Sus scrofa LYVE1 Lymphatic vessel endothelial hyaluronan receptor 1

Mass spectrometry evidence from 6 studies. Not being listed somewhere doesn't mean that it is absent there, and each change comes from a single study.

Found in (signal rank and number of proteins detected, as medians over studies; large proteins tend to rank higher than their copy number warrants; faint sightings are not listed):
• lung | #880 of 4600 (1 study)
• airway leukocytes | #1000 of 2400 (1 study)
• lung | #1500 of 4200 (2 studies, 1100 to 2000)
• longissimus dorsi muscle | #2200 of 5100 (1 study)
• lung lower lobe | #2200 of 3200 (1 study)
• liver | #3200 of 5600 (1 study)